mlaA Intermembrane phospholipid transport system lipoprotein MlaA, Escherichia coli

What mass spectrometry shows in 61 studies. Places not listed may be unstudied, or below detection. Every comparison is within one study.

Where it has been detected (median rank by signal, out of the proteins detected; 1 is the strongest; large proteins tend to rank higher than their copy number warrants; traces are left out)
- cultured cells: no. 710 of 1900 (47 studies, middle half 560 to 880)
- cultured cells (Escherichia coli with Escherichia phage hildybeyeler): no. 840 of 2400 (1 study)
- biofilm: no. 840 of 2100 (2 studies, 790 to 880)
- cultured cells (Escherichia coli with Piromyces finnis): no. 800 of 1600 (1 study)
- adhered cells: no. 680 of 1000 (1 study)
- cultured cells (Escherichia coli with Eggerthella lenta): no. 780 of 1300 (1 study)
- cultured cells (Escherichia coli with Escherichia virus T7): no. 1600 of 2700 (1 study)

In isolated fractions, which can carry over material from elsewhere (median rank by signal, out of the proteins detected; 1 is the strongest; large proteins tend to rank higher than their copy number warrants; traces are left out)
- cultured cells, outer membrane: no. 13 of 400 (1 study)
- cultured cells, Tris/SDS-soluble fraction: no. 66 of 650 (1 study)
- cultured cells, membrane vesicles: no. 100 of 1500 (1 study)
- cultured cells, membrane vesicles, gradient fraction 10: no. 92 of 1100 (1 study)
- cultured cells, membrane vesicles, gradient fraction 8: no. 140 of 2000 (1 study)
- cultured cells, extracellular vesicles: no. 82 of 580 (1 study)
- cultured cells, membrane vesicles, gradient fraction 11: no. 200 of 1900 (1 study)
- cultured cells, membranes: no. 190 of 1600 (2 studies, 130 to 260)
- cultured cells, membrane vesicles, gradient fraction 7: no. 220 of 2000 (1 study)
- cultured cells, membrane vesicles, gradient fraction 6: no. 290 of 2000 (1 study)
- cultured cells, insoluble fraction: no. 370 of 2000 (2 studies, 140 to 590)
- cultured cells, inclusion bodies: no. 310 of 1100 (1 study)
- cultured cells, membrane vesicles, gradient fraction 5: no. 450 of 2000 (1 study)

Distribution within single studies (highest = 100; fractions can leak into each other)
- fractions of cultured cells: membrane vesicles 100, membrane vesicles, gradient fraction 10 92, membrane vesicles, gradient fraction 8 81, membrane vesicles, gradient fraction 7 62, down to membrane vesicles, gradient fraction 3 9
- fractions of cultured cells: Tris/SDS-soluble fraction 100, Tris/Triton X-100-soluble fraction 12

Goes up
- Escherichia coli W3110 Δrha cells carrying a rhamnose-inducible expression vector, grown in LB; periplasmic hGH production (Hbp signal peptide) vs empty vector: 1.6-fold (n=3)
- Escherichia coli W3110 Δrha cells carrying a rhamnose-inducible expression vector, grown in LB; periplasmic hGH production (OmpA signal peptide) vs empty vector: 1.7-fold (n=3)
- Escherichia coli K-12 cells growing in LB; 90 min outgrowth vs stationary phase (0 min): 2.5-fold (n=2)
- Escherichia coli K-12 DH5α cells grown in M9LB medium; early stationary phase vs exponential phase: 1.4-fold (n=3)
- Escherichia coli ATCC 25922 grown to early stationary phase in Mueller-Hinton broth; nitroxoline-resistant mutant M10 vs wild type: 1.6-fold (n=4)
- engineered formatotrophic Escherichia coli K4 strains carrying the mevalonate pathway plasmid; K4M* strain vs K4e parental strain, during mevalonate production: 1.6-fold (n=4)
- engineered formatotrophic Escherichia coli K4 strains carrying the mevalonate pathway plasmid; evolved K4Me1 vs K4e parental strain, during mevalonate production: 1.5-fold (n=4)
- Escherichia coli cells grown in M9 minimal medium; glucose plus casamino acids vs glucose only, strain LY177: quantified only in LY177 CAA (n=3)

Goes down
- Escherichia coli K-12 MG1655 cultures; 5x rnpA49 amplification vs rnpA49 parent, both at 30 C: 1.4-fold (n=2)
- Escherichia coli K-12 MG1655 cultures; 5x rnpA49 amplification vs rnpA49 parent, both at 40 C: 1.8-fold (n=2)
- soluble fraction of E. coli delta metC cells grown in minimal medium to stationary phase; Resc4 expression vs natural metC expression: quantified only in metC soluble (n=3)

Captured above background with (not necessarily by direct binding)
- pull-downs from Escherichia coli MG1655 lysate with immobilized DXPS-ABP 1 adducts; DXPS-ABP 1 adduct pull-down vs biotin control: 3-fold (n=3, technical repeats)

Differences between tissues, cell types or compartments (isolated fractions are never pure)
- Escherichia coli K-12 MG1655 cells grown in LB to early stationary phase; Tris/Triton X-100-soluble fraction vs Tris-soluble fraction: quantified only in Triton-soluble (n=3)
- Escherichia coli K-12 MG1655 cells grown in LB to early stationary phase; Tris/SDS-soluble fraction vs Tris-soluble fraction: quantified only in SDS-soluble (n=3)
- Escherichia coli cultured cells; outer membrane vesicles vs parent whole bacteria: quantified only in OMVs (n=3)